Title: Gdpd4, Glycerophosphodiester phosphodiesterase domain-containing protein 4 in Mus musculus [Q3TT99]

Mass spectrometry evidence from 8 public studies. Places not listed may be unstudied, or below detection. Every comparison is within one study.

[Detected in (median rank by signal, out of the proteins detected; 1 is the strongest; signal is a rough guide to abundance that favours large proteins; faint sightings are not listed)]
sperm — no. 1500 of 4200 (3 studies, 920 to 2700)
testis — no. 3100 of 8400 (1 study)
lung — no. 5800 of 9700 (1 study)

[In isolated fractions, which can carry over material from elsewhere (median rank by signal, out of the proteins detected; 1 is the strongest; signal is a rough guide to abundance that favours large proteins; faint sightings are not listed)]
testis, extracellular vesicles — no. 92 of 500 (1 study)

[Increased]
early diplotene vs late pachytene spermatocytes [sorted male germ cells from mouse testis]: 1.8× (n=3)

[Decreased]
Mov10l1 conditional knockout vs littermate control [testes of adult mice]: 4.1× (n=5)